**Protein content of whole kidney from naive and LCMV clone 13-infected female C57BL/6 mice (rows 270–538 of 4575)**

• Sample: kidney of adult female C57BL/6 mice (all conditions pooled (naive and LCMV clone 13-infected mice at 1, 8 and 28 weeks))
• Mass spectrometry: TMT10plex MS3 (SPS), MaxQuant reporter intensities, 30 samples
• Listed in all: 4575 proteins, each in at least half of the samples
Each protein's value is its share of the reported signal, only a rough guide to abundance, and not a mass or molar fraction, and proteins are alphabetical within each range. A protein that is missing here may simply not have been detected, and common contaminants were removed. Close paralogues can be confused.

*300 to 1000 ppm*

| Gene | Protein |
| --- | --- |
| Acad10 | Acyl-CoA dehydrogenase family member 10 |
| Acad11 | Acyl-CoA dehydrogenase family member 11 |
| Acad9 | Complex I assembly factor ACAD9, mitochondrial |
| Ace | Angiotensin-converting enzyme |
| Acly | ATP-citrate synthase |
| Acot1 | Acyl-coenzyme A thioesterase 1 |
| Acox2 | Peroxisomal acyl-coenzyme A oxidase 2 |
| Acss1 | Acetyl-coenzyme A synthetase 2-like, mitochondrial |
| Actr3 | Actin-related protein 3 |
| Acy1 | Aminoacylase-1 |
| Adh5 | Alcohol dehydrogenase class-3 |
| Ak2 | Adenylate kinase 2, mitochondrial |
| Ak4 | Adenylate kinase 4, mitochondrial |
| Akr1c18 | Aldo-keto reductase family 1 member C18 |
| Akr7a2 | Aflatoxin B1 aldehyde reductase member 2 |
| Aldh5a1 | Succinate-semialdehyde dehydrogenase, mitochondrial |
| Anp32a | Acidic leucine-rich nuclear phosphoprotein 32 family member A |
| Anxa4 | Annexin A4 |
| Ap1b1 | AP-1 complex subunit beta-1 |
| Ap2a2 | AP-2 complex subunit alpha-2 |
| Apeh | Acylamino-acid-releasing enzyme |
| Apoa1 | Apolipoprotein A-I |
| Arcn1 | Coatomer subunit delta |
| Arf3/Arf1/Arf2 | ADP-ribosylation factor 3 |
| Arf5 | ADP-ribosylation factor 5 |
| Arhgdia | Rho GDP-dissociation inhibitor 1 |
| Arpc2 | Actin-related protein 2/3 complex subunit 2 |
| Atp6v0a4 | V-type proton ATPase 116 kDa subunit a 4 |
| Atp6v1b2 | V-type proton ATPase subunit B, brain isoform |
| Atp6v1e1 | V-type proton ATPase subunit E 1 |
| Atp6v1h | V-type proton ATPase subunit H |
| Bcap31 | B-cell receptor-associated protein 31 |
| Bdh1 | D-beta-hydroxybutyrate dehydrogenase, mitochondrial |
| Bsg | Basigin |
| Cand1 | Cullin-associated NEDD8-dissociated protein 1 |
| Cap1 | Adenylyl cyclase-associated protein 1 |
| Capzb | F-actin-capping protein subunit beta |
| Cct2 | T-complex protein 1 subunit beta |
| Cct3 | T-complex protein 1 subunit gamma |
| Cct5 | T-complex protein 1 subunit epsilon |
| Cct7 | T-complex protein 1 subunit eta |
| Cdh16 | Cadherin-16 |
| Ces1c | Carboxylesterase 1C |
| Chchd3 | MICOS complex subunit Mic19 |
| Chdh | Choline dehydrogenase, mitochondrial |
| Clic1 | Chloride intracellular channel protein 1 |
| Clic4 | Chloride intracellular channel protein 4 |
| Cltrn | Collectrin |
| Clybl | Citramalyl-CoA lyase, mitochondrial |
| Cmbl | Carboxymethylenebutenolidase homolog |
| Col14a1 | Collagen alpha-1(XIV) chain |
| Col6a1 | Collagen alpha-1(VI) chain |
| Copa | Coatomer subunit alpha |
| Copb1 | Coatomer subunit beta |
| Copb2 | Coatomer subunit beta' |
| Cox4i1 | Cytochrome c oxidase subunit 4 isoform 1, mitochondrial |
| Cox6b1 | Cytochrome c oxidase subunit 6B1 |
| Cpt1a | Carnitine O-palmitoyltransferase 1, liver isoform |
| Cryzl2 | Quinone oxidoreductase-like protein 2 |
| Csad | Cysteine sulfinic acid decarboxylase |
| Ctnna1 | Catenin alpha-1 |
| Ctsd | Cathepsin D |
| Ctsh | Pro-cathepsin H |
| Cyb5a | Cytochrome b5 |
| Cyc1 | Cytochrome c1, heme protein, mitochondrial |
| Dao | D-amino-acid oxidase |
| Dars1 | Aspartate--tRNA ligase, cytoplasmic |
| Dbi | Acyl-CoA-binding protein |
| Ddah1 | N(G),N(G)-dimethylarginine dimethylaminohydrolase 1 |
| Ddt | D-dopachrome decarboxylase |
| Ddx5 | Probable ATP-dependent RNA helicase DDX5 |
| Dhrs4 | Dehydrogenase/reductase SDR family member 4 |
| Dlst | Dihydrolipoyllysine-residue succinyltransferase component of 2-oxoglutarate dehydrogenase complex, mitochondrial |
| Dmgdh | Dimethylglycine dehydrogenase, mitochondrial |
| Dpp4 | Dipeptidyl peptidase 4 |
| Dpysl2 | Dihydropyrimidinase-related protein 2 |
| Dstn | Destrin |
| Ech1 | Delta(3,5)-Delta(2,4)-dienoyl-CoA isomerase, mitochondrial |
| Eci2 | Enoyl-CoA delta isomerase 2 |
| Eea1 | Early endosome antigen 1 |
| Eef1b | Elongation factor 1-beta |
| Eef1g | Elongation factor 1-gamma |
| Ehd1 | EH domain-containing protein 1 |
| Ehd4 | EH domain-containing protein 4 |
| Eif4a1 | Eukaryotic initiation factor 4A-I |
| Eif5a/Eif5a2 | Eukaryotic translation initiation factor 5A-1 |
| Enpep | Glutamyl aminopeptidase |
| Entpd5 | Ectonucleoside triphosphate diphosphohydrolase 5 |
| Ephx2 | Bifunctional epoxide hydrolase 2 |
| Eprs1 | Bifunctional glutamate/proline--tRNA ligase |
| Fabp4 | Fatty acid-binding protein, adipocyte |
| Fermt2 | Fermitin family homolog 2 |
| Fmo1 | Flavin-containing monooxygenase 1 |
| Fn1 | Fibronectin |
| Gc | Vitamin D-binding protein |
| Gcdh | Glutaryl-CoA dehydrogenase, mitochondrial |
| Gclc | Glutamate--cysteine ligase catalytic subunit |
| Glod4 | Glyoxalase domain-containing protein 4 |
| Glul | Glutamine synthetase |
| Got1 | Aspartate aminotransferase, cytoplasmic |
| Gpx3 | Glutathione peroxidase 3 |
| Grhpr | Glyoxylate reductase/hydroxypyruvate reductase |
| Gss | Glutathione synthetase |
| Gsta4 | Glutathione S-transferase A4 |
| Gstk1 | Glutathione S-transferase kappa 1 |
| Gstm2 | Glutathione S-transferase Mu 2 |
| Gstz1 | Maleylacetoacetate isomerase |
| H1-2 | Histone H1.2 |
| H2az2/H2az1 | Histone H2A.V |
| Hdlbp | Vigilin |
| Hgd | Homogentisate 1,2-dioxygenase |
| Hibch | 3-hydroxyisobutyryl-CoA hydrolase, mitochondrial |
| Hint1 | Adenosine 5'-monophosphoramidase HINT1 |
| Hmgcl | Hydroxymethylglutaryl-CoA lyase, mitochondrial |
| Hnrnpa3 | Heterogeneous nuclear ribonucleoprotein A3 |
| Hnrnpd | Heterogeneous nuclear ribonucleoprotein D0 |
| Hpx | Hemopexin |
| Hsd17b10 | 3-hydroxyacyl-CoA dehydrogenase type-2 |
| Hsd3b4 | NADPH-dependent 3-keto-steroid reductase Hsd3b4 |
| Hspa1a/Hspa1b | Heat shock 70 kDa protein 1A |
| Hspa4 | Heat shock 70 kDa protein 4 |
| Hykk | Hydroxylysine kinase |
| Iah1 | Isoamyl acetate-hydrolyzing esterase 1 homolog |
| Idh3g | Isocitrate dehydrogenase [NAD] subunit gamma 1, mitochondrial |
| Iqgap2 | Ras GTPase-activating-like protein IQGAP2 |
| Itgb1 | Integrin beta-1 |
| Khk | Ketohexokinase |
| Kif5b | Kinesin-1 heavy chain |
| Lactb2 | Endoribonuclease LACTB2 |
| Lamb1 | Laminin subunit beta-1 |
| Lamc1 | Laminin subunit gamma-1 |
| Lcp1 | Plastin-2 |
| Ldhd | Probable D-lactate dehydrogenase, mitochondrial |
| Letm1 | Mitochondrial proton/calcium exchanger protein |
| Lgals1 | Galectin-1 |
| Lmnb1 | Lamin-B1 |
| Lonp1 | Lon protease homolog, mitochondrial |
| Lrba | Lipopolysaccharide-responsive and beige-like anchor protein |
| Lrpap1 | Alpha-2-macroglobulin receptor-associated protein |
| Lta4h | Leukotriene A-4 hydrolase |
| Lum | Lumican |
| Macroh2a1 | Core histone macro-H2A.1 |
| Mccc2 | Methylcrotonoyl-CoA carboxylase beta chain, mitochondrial |
| Me1 | NADP-dependent malic enzyme |
| Mep1b | Meprin A subunit beta |
| Mme | Neprilysin |
| Mmut | Methylmalonyl-CoA mutase, mitochondrial |
| Msra | Mitochondrial peptide methionine sulfoxide reductase |
| Myh10 | Myosin-10 |
| Mylk | Myosin light chain kinase, smooth muscle |
| Myo1c | Unconventional myosin-Ic |
| Nampt | Nicotinamide phosphoribosyltransferase |
| Nceh1 | Neutral cholesterol ester hydrolase 1 |
| Ncl | Nucleolin |
| Ndufa10 | NADH dehydrogenase [ubiquinone] 1 alpha subcomplex subunit 10, mitochondrial |
| Ndufa13 | NADH dehydrogenase [ubiquinone] 1 alpha subcomplex subunit 13 |
| Ndufa9 | NADH dehydrogenase [ubiquinone] 1 alpha subcomplex subunit 9, mitochondrial |
| Ndufc2 | NADH dehydrogenase [ubiquinone] 1 subunit C2 |
| Ndufs2 | NADH dehydrogenase [ubiquinone] iron-sulfur protein 2, mitochondrial |
| Ndufs3 | NADH dehydrogenase [ubiquinone] iron-sulfur protein 3, mitochondrial |
| Ndufs7 | NADH dehydrogenase [ubiquinone] iron-sulfur protein 7, mitochondrial |
| Ndufs8 | NADH dehydrogenase [ubiquinone] iron-sulfur protein 8, mitochondrial |
| Ndufv2 | NADH dehydrogenase [ubiquinone] flavoprotein 2, mitochondrial |
| Nid1 | Nidogen-1 |
| Nipsnap2 | Protein NipSnap homolog 2 |
| Nit2 | Omega-amidase NIT2 |
| Nsf | Vesicle-fusing ATPase |
| Oat | Ornithine aminotransferase, mitochondrial |
| Opa1 | Dynamin-like GTPase OPA1, mitochondrial |
| Oplah | 5-oxoprolinase |
| Pacsin2 | Protein kinase C and casein kinase substrate in neurons protein 2 |
| Pah | Phenylalanine-4-hydroxylase |
| Pbld1 | Phenazine biosynthesis-like domain-containing protein 1 |
| Pck1 | Phosphoenolpyruvate carboxykinase, cytosolic [GTP] |
| Pdcd6ip | Programmed cell death 6-interacting protein |
| Pdxk | Pyridoxal kinase |
| Pebp1 | Phosphatidylethanolamine-binding protein 1 |
| Pecr | Peroxisomal trans-2-enoyl-CoA reductase |
| Pgam2 | Phosphoglycerate mutase 2 |
| Pgd | 6-phosphogluconate dehydrogenase, decarboxylating |
| Phb1 | Prohibitin 1 |
| Phb2 | Prohibitin-2 |
| Pipox | Peroxisomal sarcosine oxidase |
| Pitrm1 | Presequence protease, mitochondrial |
| Plec | Plectin |
| Pls1 | Plastin-1 |
| Pls3 | Plastin-3 |
| Por | NADPH--cytochrome P450 reductase |
| Ppib | Peptidyl-prolyl cis-trans isomerase B |
| Ppp2r1a | Serine/threonine-protein phosphatase 2A 65 kDa regulatory subunit A alpha isoform |
| Prdx3 | Thioredoxin-dependent peroxide reductase, mitochondrial |
| Prodh | Proline dehydrogenase 1, mitochondrial |
| Pter | N-acetyltaurine hydrolase |
| Ptma | Prothymosin alpha |
| Qdpr | Dihydropteridine reductase |
| Rab11b/Rab11a | Ras-related protein Rab-11B |
| Rab1b | Ras-related protein Rab-1B |
| Rac1/Rac2/Rac3 | Ras-related C3 botulinum toxin substrate 1 |
| Rack1 | Small ribosomal subunit protein RACK1 |
| Ran/Rasl2-9 | GTP-binding nuclear protein Ran |
| Rdh16 | Retinol dehydrogenase 16 |
| Rhoa | Transforming protein RhoA |
| Rnh1 | Ribonuclease inhibitor |
| Rpl10/Rpl10l | Large ribosomal subunit protein uL16 |
| Rpl13a | Large ribosomal subunit protein uL13 |
| Rpl23a | Large ribosomal subunit protein uL23 |
| Rpl26 | Large ribosomal subunit protein uL24 |
| Rpl28 | Large ribosomal subunit protein eL28 |
| Rpl3 | Large ribosomal subunit protein uL3 |
| Rpl31 | Large ribosomal subunit protein eL31 |
| Rpl36a | Large ribosomal subunit protein eL42 |
| Rpl4 | Large ribosomal subunit protein uL4 |
| Rpl5 | Large ribosomal subunit protein uL18 |
| Rpl6 | Large ribosomal subunit protein eL6 |
| Rpl7 | Large ribosomal subunit protein uL30 |
| Rpn1 | Dolichyl-diphosphooligosaccharide--protein glycosyltransferase subunit 1 |
| Rps11 | Small ribosomal subunit protein uS17 |
| Rps13 | Small ribosomal subunit protein uS15 |
| Rps16 | Small ribosomal subunit protein uS9 |
| Rps17 | Small ribosomal subunit protein eS17 |
| Rps18 | Small ribosomal subunit protein uS13 |
| Rps2 | Small ribosomal subunit protein uS5 |
| Rps20 | Small ribosomal subunit protein uS10 |
| Rps23 | Small ribosomal subunit protein uS12 |
| Rps4x | Small ribosomal subunit protein eS4 |
| Rps7 | Small ribosomal subunit protein eS7 |
| Rps9 | Small ribosomal subunit protein uS4 |
| Rrbp1 | Ribosome-binding protein 1 |
| S100g | Protein S100-G |
| Sardh | Sarcosine dehydrogenase, mitochondrial |
| Scin | Scinderin |
| Sec31a | Protein transport protein Sec31A |
| Serpina1d | Alpha-1-antitrypsin 1-4 |
| Serpina3k | Serine protease inhibitor A3K |
| Serpinc1 | Antithrombin-III |
| Sfxn1 | Sideroflexin-1 |
| Shmt2 | Serine hydroxymethyltransferase, mitochondrial |
| Slc12a1 | Solute carrier family 12 member 1 |
| Slc25a11 | Mitochondrial 2-oxoglutarate/malate carrier protein |
| Slc25a12 | Electrogenic aspartate/glutamate antiporter SLC25A12, mitochondrial |
| Slc25a20 | Mitochondrial carnitine/acylcarnitine carrier protein |
| Slc34a1 | Sodium-dependent phosphate transport protein 2A |
| Slc3a2 | Amino acid transporter heavy chain SLC3A2 |
| Slc4a4 | Electrogenic sodium bicarbonate cotransporter 1 |
| Slc5a2 | Sodium/glucose cotransporter 2 |
| Snd1 | Staphylococcal nuclease domain-containing protein 1 |
| Snx6 | Sorting nexin-6 |
| Spr | Sepiapterin reductase |
| Sqor | Sulfide:quinone oxidoreductase, mitochondrial |
| Stip1 | Stress-induced-phosphoprotein 1 |
| Tagln | Transgelin |
| Tagln2 | Transgelin-2 |
| Tcp1 | T-complex protein 1 subunit alpha |
| Thnsl2 | Threonine synthase-like 2 |
| Tln2 | Talin-2 |
| Tmed10 | Transmembrane emp24 domain-containing protein 10 |
| Tpm1 | Tropomyosin alpha-1 chain |
| Tpm4 | Tropomyosin alpha-4 chain |
| Trap1 | Heat shock protein 75 kDa, mitochondrial |
| Ttr | Transthyretin |
| Txn | Thioredoxin |
| Ugp2 | UTP--glucose-1-phosphate uridylyltransferase |
| Ugt1a2 | UDP-glucuronosyltransferase 1-2 |
| Ugt1a7 | UDP-glucuronosyltransferase 1A7 |
| Uqcrb | Cytochrome b-c1 complex subunit 7 |
| Vapa | Vesicle-associated membrane protein-associated protein A |
| Vps35 | Vacuolar protein sorting-associated protein 35 |
| Wdr1 | WD repeat-containing protein 1 |
| Xpnpep1 | Xaa-Pro aminopeptidase 1 |